Fission yeast proteome after 5 h of thiamine-induced slp1 repression compared with cells before treatment (1 to 155 of 467)

Fission yeast cells with slp1, the Cdc20 homolog, under the thiamine-repressible p41-nmt1 promoter were compared before treatment and after 5 h in 15 µM thiamine. Loss of Slp1 blocks APC/C-dependent exit from metaphase, but by this stage many arrested cells are starting to septate. Added thiamine also switches off native thiamine-responsive genes.

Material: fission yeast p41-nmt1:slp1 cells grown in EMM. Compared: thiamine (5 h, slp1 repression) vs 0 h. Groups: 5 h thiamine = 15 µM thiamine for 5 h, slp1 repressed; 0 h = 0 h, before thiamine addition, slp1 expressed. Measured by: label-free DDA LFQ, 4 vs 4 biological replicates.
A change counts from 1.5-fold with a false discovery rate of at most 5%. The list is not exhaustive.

Of 2210 proteins compared, 299 were higher and 168 lower in “5 h thiamine” than in “0 h”.

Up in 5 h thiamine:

| symbol | accession | protein name | fold | same direction in |
| --- | --- | --- | --- | --- |
| exg1 | Q9URU6 | Glucan 1,3-beta-glucosidase 1 | 57-fold | 4/4 |
| SPAPB1E7.04c | Q9C105 | Chitinase-like protein PB1E7.04c | 13-fold | 4/4 |
| gas5 | O13692 | 1,3-beta-glucanosyltransferase gas5 | 7.4-fold | 4/4 |
| yox1 | P40923 | MBF complex negative regulatory component yox1 | 7.2-fold | 4/4 |
| gal1 | Q9HDU2 | Galactokinase | 7.1-fold | 4/4 |
| SPBC4F6.12 | O74398 | LIM domain-containing protein C4F6.12 | 7-fold | 4/4 |
| pik1 | Q10366 | Phosphatidylinositol 4-kinase pik1 | 6.8-fold | 4/4 |
| ecm33 | O13960 | Cell wall protein ecm33 | 6.4-fold | 4/4 |
| SPAC1071.09c | Q9UTQ5 | Uncharacterized J domain-containing protein SPAC1071.09c | 6.2-fold | 4/4 |
| alg1 | O13933 | Chitobiosyldiphosphodolichol beta-mannosyltransferase | 5.4-fold | 4/4 |
| msh6 | O74502 | DNA mismatch repair protein msh6 | 5.1-fold | 4/4 |
| cdc22 | P36602 | Ribonucleoside-diphosphate reductase large chain | 4.8-fold | 4/4 |
| aah1 | O74922 | Alpha-amylase 1 | 4.6-fold | 4/4 |
| SPBP23A10.11c | Q9P7X4 | Probable circularly permuted 1,3-beta-glucanase P23A10.11c YJL171C | 4.6-fold | 4/4 |
| cip1 | O42923 | RNA-binding post-transcriptional regulator cip1 | 4.5-fold | 4/4 |
| mei2 | P08965 | Meiosis protein mei2 | 4.5-fold | 4/4 |
| psm3 | O42649 | Structural maintenance of chromosomes protein 3 | 4.4-fold | 4/4 |
| klp8 | Q9UTL2 | Kinesin-like protein 8 | 4.2-fold | 4/4 |
| cdc13 | P10815 | G2/mitotic-specific cyclin cdc13 | 4.1-fold | 4/4 |
| cwf2 | P87126 | Pre-mRNA-splicing factor cwf2 | 4-fold | 4/4 |
| spm1 | Q92398 | Mitogen-activated protein kinase spm1 | 3.9-fold | 4/4 |
| SPBC725.03 | O94322 | Uncharacterized protein C725.03 | 3.7-fold | 4/4 |
| gpd3 | O43026 | Glyceraldehyde-3-phosphate dehydrogenase 2 | 3.6-fold | 4/4 |
| lsd90 | A9ZLL8 | Protein lsd90 | 3.6-fold | 4/4 |
| cdc15 | Q09822 | Cell division control protein 15 | 3.6-fold | 4/4 |
| gas1 | Q9P378 | 1,3-beta-glucanosyltransferase gas1 | 3.4-fold | 4/4 |
| fyu1 | P78811 | Probable UTP--glucose-1-phosphate uridylyltransferase | 3.3-fold | 4/4 |
| isp6 | P40903 | Sexual differentiation process putative subtilase-type proteinase isp6 | 3.2-fold | 4/4 |
| dnf2 | Q09891 | Phospholipid-transporting ATPase dnf2 | 3.2-fold | 4/4 |
| SPAC17G8.02 | Q10314 | Uncharacterized protein C17G8.02 | 3.2-fold | 4/4 |
| SPBC32F12.10 | O74374 | Phosphoglucomutase | 3.1-fold | 4/4 |
| sid2 | Q09898 | Serine/threonine-protein kinase sid2 | 3-fold | 4/4 |
| eng1 | Q9UT45 | Primary septum glucan endo-1,3-beta-D-glucosidase | 3-fold | 4/4 |
| SPBC713.09 | Q9C1W6 | Uncharacterized protein C713.09 | 3-fold | 4/4 |
| SPCC965.04c | O59824 | ATP-dependent zinc metalloprotease YME1 homolog | 3-fold | 4/4 |
| ssb1 | Q92372 | Replication factor A protein 1 | 2.9-fold | 4/4 |
| dao1 | Q9Y7N4 | D-amino-acid oxidase | 2.9-fold | 4/4 |
| vid27 | Q1MTR3 | Vacuolar import and degradation protein 27 | 2.8-fold | 4/4 |
| mak1 | Q9P7Q7 | Peroxide stress-activated histidine kinase mak1 | 2.8-fold | 2/2 |
| itr2 | P87110 | Myo-inositol transporter 2 | 2.8-fold | 4/4 |
| imp2 | Q10199 | Septation protein imp2 | 2.7-fold | 4/4 |
| tpp2 | Q9UT05 | Tripeptidyl-peptidase 2 homolog | 2.7-fold | 4/4 |
| hse1 | O74749 | Class E vacuolar protein-sorting machinery protein hse1 | 2.7-fold | 4/4 |
| osh3 | O13944 | Oxysterol-binding protein homolog C23H4.01c | 2.7-fold | 4/4 |
| ksp1 | O14328 | Serine/threonine-protein kinase ksp1 | 2.6-fold | 4/4 |
| ppk14 | Q09831 | Serine/threonine-protein kinase ppk14 | 2.6-fold | 4/4 |
| SPAC22F8.05 | Q9UUI7 | Putative alpha,alpha-trehalose-phosphate synthase [UDP-forming] 100 kDa subunit | 2.5-fold | 4/4 |
| bet1 | O13932 | Protein transport protein bet1 | 2.5-fold | 4/4 |
| SPBC2D10.04 | O74798 | Putative arrestin-related trafficking adapter C2D10.04 | 2.5-fold | 4/4 |
| csh3 | O43125 | Protein csh3 | 2.5-fold | 4/4 |
| vti1 | P78768 | Vesicle transport v-SNARE protein vti1 | 2.5-fold | 4/4 |
| pdc1 | O13892 | Enhancer of mRNA-decapping protein 4-like protein pdc1 | 2.5-fold | 4/4 |
| ppk15 | Q9P6P3 | Serine/threonine-protein kinase ppk15 | 2.5-fold | 4/4 |
| bgs1 | Q10287 | 1,3-beta-glucan synthase component bgs1 | 2.4-fold | 4/4 |
| med27 | Q10477 | Mediator of RNA polymerase II transcription subunit 27 | 2.4-fold | 2/2 |
| yip5 | Q9UTD3 | Protein YIP5 | 2.4-fold | 4/4 |
| rpl1603 | O43004 | Large ribosomal subunit protein uL13C | 2.4-fold | 4/4 |
| SPCC338.12 | O74989 | Uncharacterized protein C338.12 | 2.4-fold | 4/4 |
| psp3 | Q9UTS0 | Subtilase-type proteinase psp3 | 2.3-fold | 4/4 |
| SPAC4D7.02c | O14169 | Phosphatidylglycerol phospholipase C | 2.3-fold | 4/4 |
| chr4 | O94614 | Chitin synthase regulatory factor 4 | 2.3-fold | 4/4 |
| psy1 | Q9USH7 | Syntaxin-like protein psy1 | 2.3-fold | 4/4 |
| mac1 | Q10268 | Membrane-anchored protein 1 | 2.3-fold | 4/4 |
| SPAC644.13c | Q9P6P8 | Protein YIP4 | 2.3-fold | 4/4 |
| erg1 | Q9C1W3 | Squalene epoxidase erg1 | 2.2-fold | 4/4 |
| SPAC644.05c | Q9P6Q5 | Probable deoxyuridine 5'-triphosphate nucleotidohydrolase | 2.2-fold | 4/4 |
| SPCC794.10 | O59819 | Probable UTP--glucose-1-phosphate uridylyltransferase | 2.2-fold | 4/4 |
| bgs4 | O74475 | 1,3-beta-glucan synthase component bgs4 | 2.2-fold | 4/4 |
| ppm1 | O94257 | Leucine carboxyl methyltransferase 1 | 2.2-fold | 4/4 |
| SPBC17G9.06c | Q9UUE3 | Putative lysine N-acyltransferase C17G9.06c | 2.2-fold | 4/4 |
| mug33 | O74472 | Meiotically up-regulated gene 33 protein | 2.2-fold | 4/4 |

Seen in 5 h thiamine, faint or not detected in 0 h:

| gene | accession | protein | replicates detected |
| --- | --- | --- | --- |
| sgm1 | Q9Y7Y1 | Protein sgm1 | 4/4 |
| ppc89 | Q10218 | Spindle pole body protein ppc89 | 4/4 |
| SPAC343.17c | Q9UT73 | Uncharacterized WD repeat-containing protein C343.17c | 4/4 |
| cwf15 | P78794 | Pre-mRNA-splicing factor cwf15 | 4/4 |
| oxr1 | O14284 | Oxidation resistance protein 1 | 4/4 |
| mug147 | O60057 | Meiotically up-regulated gene 147 protein | 4/4 |
| fin1 | O13839 | G2-specific protein kinase fin1 | 4/4 |
| prp31 | O42904 | Pre-mRNA-processing factor 31 | 4/4 |
| grx3 | Q9Y7N3 | Monothiol glutaredoxin-3 | 4/4 |
| SPAC24H6.08 | Q09762 | Uncharacterized protein C24H6.08 | 4/4 |
| SPBC31F10.17c | P87318 | Uncharacterized protein C31F10.17c | 4/4 |
| alg13 | O14190 | UDP-N-acetylglucosamine transferase subunit alg13 | 4/4 |
| rho5 | Q9HE04 | GTP-binding protein rho5 | 4/4 |
| cdc1 | P87324 | DNA polymerase subunit delta-2 | 4/4 |

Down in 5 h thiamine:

| gene | protein id | protein | fold | same direction in |
| --- | --- | --- | --- | --- |
| SPAC1F7.11c | Q09922 | Uncharacterized transcriptional regulatory protein C1F7.11c | 26-fold | 4/4 |
| nmt1 | P36597 | 4-amino-5-hydroxymethyl-2-methylpyrimidine phosphate synthase | 8.2-fold | 4/4 |
| SPBC8E4.01c | O42885 | Putative inorganic phosphate transporter C8E4.01c | 7.6-fold | 4/4 |
| bsu1 | P33532 | Vitamin B6 transporter bsu1 | 6.3-fold | 3/3 |
| thi9 | Q9UT18 | Thiamine transporter thi9 | 5.7-fold | 4/4 |
| SPBC1105.01 | Q9Y824 | Uncharacterized protein C1105.01 | 4.8-fold | 4/4 |
| thi2 | P40998 | Thiamine thiazole synthase | 4.5-fold | 4/4 |
| SPCC794.03 | O59813 | Uncharacterized amino-acid permease C794.03 | 4.5-fold | 4/4 |
| pam17 | O94539 | Presequence translocated-associated motor subunit pam17, mitochondrial | 4.2-fold | 3/3 |
| ubp12 | O60079 | Probable ubiquitin carboxyl-terminal hydrolase 12 | 3.9-fold | 4/4 |
| SPBC530.07c | O59743 | Uncharacterized protein C530.07c | 3.9-fold | 4/4 |
| vht1 | O13880 | Vitamin H transporter 1 | 3.4-fold | 4/4 |
| pho4 | Q01682 | Thiamine-repressible acid phosphatase pho4 | 3.3-fold | 4/4 |
| SPBC83.13 | P78763 | Uncharacterized mitochondrial carrier C83.13 | 3.1-fold | 4/4 |
| ymc1 | Q10248 | Glutamate/glycine mitochondrial carrier ymc1 | 2.9-fold | 4/4 |
| nup184 | Q9P7M8 | Nucleoporin nup184 | 2.8-fold | 2/2 |
| SPBP8B7.18c | O94266 | Putative hydroxymethylpyrimidine/phosphomethylpyrimidine kinase 2 | 2.6-fold | 4/4 |
| SPAPB1A10.06c | Q9HDY4 | Putative ATP-dependent RNA helicase PB1A10.06c | 2.6-fold | 4/4 |
| hem1 | O14092 | 5-aminolevulinate synthase, mitochondrial | 2.6-fold | 4/4 |
| spd2 | G2TRL7 | S-phase delaying protein 2 | 2.5-fold | 4/4 |
| SPBC1711.12 | Q9P778 | Dipeptidyl-peptidase 5 | 2.5-fold | 3/3 |
| pho1 | P08091 | Acid phosphatase | 2.4-fold | 4/4 |
| SPCC417.16 | G2TRT6 | NADH dehydrogenase [ubiquinone] 1 alpha subcomplex subunit 4 homolog | 2.4-fold | 3/3 |
| snf21 | Q9UTN6 | Chromatin structure-remodeling complex subunit snf21 | 2.4-fold | 4/4 |
| SPCC162.03 | O74628 | Uncharacterized oxidoreductase C162.03 | 2.4-fold | 4/4 |
| isp7 | P40902 | Sexual differentiation process protein isp7 | 2.3-fold | 4/4 |
| cox20 | G2TRP9 | Cytochrome c oxidase assembly protein cox20, mitochondrial | 2.3-fold | 4/4 |
| hht1/hht3 | P09988 | Histone H3.1/H3.2 | 2.3-fold | 4/4 |
| SPBC1604.04 | O94370 | Uncharacterized mitochondrial carrier C1604.04 | 2.3-fold | 4/4 |
| nup60 | O74500 | Nucleoporin nup60 | 2.3-fold | 4/4 |
| SPCC162.02c | O74419 | Uncharacterized protein C162.02c | 2.3-fold | 4/4 |
| imp4 | O13823 | U3 small nucleolar ribonucleoprotein protein imp4 | 2.2-fold | 4/4 |
| thi4 | P40386 | Probable thiamine biosynthetic bifunctional enzyme | 2.2-fold | 4/4 |
| skb15 | O74453 | Shk1 kinase-binding protein 15 | 2.2-fold | 3/3 |
| aes1 | Q8NIL3 | Antisense-enhancing sequence 1 | 2.2-fold | 4/4 |
| SPAC1093.02 | Q9UTQ1 | Probable pyridoxamine 5'-phosphate oxidase | 2.2-fold | 4/4 |
| nup45 | Q09793 | Nucleoporin nup45 | 2.1-fold | 4/4 |
| nup124 | Q09904 | Nucleoporin nup124 | 2.1-fold | 4/4 |
| snu13 | O74690 | 13 kDa ribonucleoprotein-associated protein | 2.1-fold | 4/4 |
| str1 | O74395 | Siderophore iron transporter 1 | 2.1-fold | 4/4 |
| grx1 | O36032 | Glutaredoxin-1 | 2.1-fold | 4/4 |
| gas2 | Q9USU5 | 1,3-beta-glucanosyltransferase gas2 | 2.1-fold | 4/4 |
| oaa1 | Q9P7L4 | Oxaloacetate tautomerase oaa1, mitochondrial | 2.1-fold | 4/4 |
| tnr3 | P41888 | Thiamine pyrophosphokinase | 2.1-fold | 4/4 |
| cpd1 | O14307 | tRNA (adenine(58)-N(1))-methyltransferase catalytic subunit trm61 | 2-fold | 3/3 |
| lsm7 | O74499 | LSM complex subunit lsm7 | 2-fold | 4/4 |
| rpb8 | Q92399 | DNA-directed RNA polymerases I, II, and III subunit RPABC3 | 2-fold | 4/4 |
| spe1 | Q9UQW9 | Ornithine decarboxylase | 2-fold | 4/4 |
| csx1 | O13759 | RNA-binding post-transcriptional regulator csx1 | 2-fold | 2/2 |
| rps1202 | O74322 | Small ribosomal subunit protein eS12B | 2-fold | 4/4 |
| plb2 | Q9UTH5 | Probable lysophospholipase 2 | 2-fold | 4/4 |
| gmh2 | Q09681 | Probable alpha-1,2-galactosyltransferase gmh2 | 2-fold | 4/4 |
| ckb1 | P40232 | Casein kinase II subunit beta | 2-fold | 4/4 |
| utp20 | O60055 | U3 small nucleolar RNA-associated protein 20 | 2-fold | 4/4 |
| ure1 | O00084 | Urease | 2-fold | 4/4 |
| SPBC21B10.08c | P78833 | Uncharacterized protein C21B10.08c | 1.9-fold | 4/4 |
| SPAC824.09c | Q9UT34 | Uncharacterized protein C824.09c | 1.9-fold | 4/4 |
| sdo1 | O14179 | Ribosome maturation protein sdo1 | 1.9-fold | 4/4 |
| SPAC4C5.01 | O14165 | Uncharacterized protein C4C5.01 | 1.9-fold | 4/4 |
| byr3 | P36627 | Cellular nucleic acid-binding protein homolog | 1.9-fold | 4/4 |
| mri1 | O60185 | Methylthioribose-1-phosphate isomerase | 1.9-fold | 4/4 |
| SPBC146.08c | Q9Y803 | S1-like domain-containing protein C146.08c | 1.9-fold | 4/4 |
| SPBC56F2.08c | O60059 | Pumilio domain-containing protein C56F2.08c | 1.9-fold | 4/4 |
| SPAPB17E12.14c | Q8TFH0 | Probable 6-phosphofructo-2-kinase PB17E12.14c | 1.9-fold | 4/4 |
| npp106 | O14310 | Nucleoporin npp106 | 1.9-fold | 4/4 |
| aap1 | Q92367 | Amino-acid permease 1 | 1.9-fold | 3/3 |
| mtr1 | Q9USN8 | Ribosome quality control complex subunit 2 | 1.8-fold | 4/4 |
| SPAC869.05c | Q9URY8 | Probable sulfate permease C869.05c | 1.8-fold | 4/4 |
| mrp4 | O13970 | Small ribosomal subunit protein uS2m | 1.8-fold | 4/4 |
| gcs1 | Q09768 | Glutamate--cysteine ligase | 1.8-fold | 4/4 |

Exg1, a glucan 1,3-beta-glucosidase, shows the largest rise, followed by a chitinase-like protein and gas5. Cyclin B (cdc13) and cdc15 stay elevated. The spindle pole body protein ppc89 and the kinase fin1 were detected only in treated cells. Among the decreases, thiamine-regulated proteins (nmt1, thi2, thi9, pho4) reflect thiamine exposure. The vitamin B6 and biotin transporters bsu1 and vht1 also fall, and histone H3 is lower.